Title: TG 20:4_38:4

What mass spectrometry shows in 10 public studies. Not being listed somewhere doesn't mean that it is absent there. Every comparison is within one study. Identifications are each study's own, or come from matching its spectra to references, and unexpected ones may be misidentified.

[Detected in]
- blood plasma (Homo sapiens)  2 studies
- liver (Mus musculus)  2 studies
- blood serum (Homo sapiens)  1 study
- A549 cells (Homo sapiens)  1 study
- bone marrow-derived macrophages (Mus musculus)  1 study
- liver tumor (Mus musculus)  1 study
- mPDAC1 cells (Mus musculus)  1 study
- pancreatic cancer cells (Mus musculus)  1 study

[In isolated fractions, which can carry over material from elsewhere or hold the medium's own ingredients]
- SH-SY5Y cells, endolysosomes (Homo sapiens)  1 study

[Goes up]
- doxycycline vs no doxycycline, luciferase construct — human A549 lung cancer cells with doxycycline-inducible NRF2 shRNA and rescue construct — 1.7x (n=4)
- acetylated LDL preload vs untreated — bone marrow-derived macrophages from male C57BL/6J mice — 8.3x (n=4)
- TLR3 ligand (48 h) vs untreated — bone marrow-derived macrophages from male C57BL/6J mice — 10x (n=4)
- TLR4 ligand (48 h) vs untreated — bone marrow-derived macrophages from male C57BL/6J mice — 12x (n=4)
- TLR2 ligand (48 h) vs no ligand, both preloaded with acetylated LDL — bone marrow-derived macrophages from male C57BL/6J mice — 1.5x (n=4); this study has 3 more such comparisons
- TLR3 ligand (48 h) vs untreated — bone marrow-derived macrophages differentiated in culture from C57BL/6J mice — 21x (n=4)
- TLR4 ligand (48 h) vs untreated — bone marrow-derived macrophages differentiated in culture from C57BL/6J mice — 3.3x (n=4)
- TLR3 ligand (48 h) vs untreated — bone marrow-derived macrophages from C57BL/6J mice — 7.8x (n=4)
- TLR4 ligand (48 h) vs untreated — bone marrow-derived macrophages from C57BL/6J mice — 3.3x (n=4)
- TLR7 ligand (48 h) vs untreated — bone marrow-derived macrophages from C57BL/6J mice — 1.9x (n=4)
- TLR4 ligand (48 h) vs untreated, in MyD88 knockout — bone marrow-derived macrophages from C57BL/6J mice — 2.2x (n=4)
- interferon-gamma vs untreated — bone marrow-derived macrophages from C57BL/6J mice, wild-type — 1.6x (n=4)
- TLR3 ligand vs untreated — bone marrow-derived macrophages from C57BL/6J mice, wild-type — 3.6x (n=4)
- TLR4 ligand vs untreated — bone marrow-derived macrophages from C57BL/6J mice, wild-type — 1.6x (n=4)
- TLR4 ligand plus interferon-gamma vs untreated — bone marrow-derived macrophages from C57BL/6J mice, wild-type — 3.5x (n=4)
- TLR4 ligand plus interferon-gamma vs untreated, in IFNAR knockout cells — bone marrow-derived macrophages from C57BL/6J mice, IFNAR knockout — 7x (n=4)
- high fat diet vs control diet, both PBS injected — liver of adult male C57BL/6N mice — 5.8x (n=4)
- tumor vs adjacent liver, high fat diet with diethylnitrosamine — hepatocellular carcinoma tumor tissue of adult male C57BL/6N mice vs liver of adult male C57BL/6N mice — 3.6x (n=4)
- giredestrant (1 nM, 7 days) vs DMSO — human MCF-7 breast cancer cells — 4.8x (n=4)
- palbociclib (200 nM, 7 days) vs DMSO — human MCF-7 breast cancer cells — 2.6x (n=4)
- giredestrant plus palbociclib (7 days) vs DMSO — human MCF-7 breast cancer cells — 23x (n=4)

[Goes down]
- NRF2 Neh4,5 mutant vs luciferase construct, both with doxycycline — human A549 lung cancer cells with doxycycline-inducible NRF2 shRNA and rescue construct — 1.6x (n=4)
- TLR2 ligand (48 h) vs untreated — bone marrow-derived macrophages from male C57BL/6J mice — quantified only in untreated (n=4)
- TLR9 ligand (48 h) vs untreated — bone marrow-derived macrophages from male C57BL/6J mice — quantified only in untreated (n=4)
- lipid-depleted vs lipid-replete serum, in RPMI — KrasG12D; Trp53-null mouse pancreatic ductal adenocarcinoma cells (mPDAC1) cultured in RPMI-1640 — 7.8x (n=3)
- lipid-depleted vs lipid-replete serum, in TIFM — KrasG12D; Trp53-null mouse pancreatic ductal adenocarcinoma cells (mPDAC1) cultured in TIFM — 36x (n=3)
- lipid-depleted vs lipid-replete serum, in TIFM + arginine — KrasG12D; Trp53-null mouse pancreatic ductal adenocarcinoma cells (mPDAC1) cultured in TIFM supplemented with 1.149 mM arginine — 9.2x (n=3)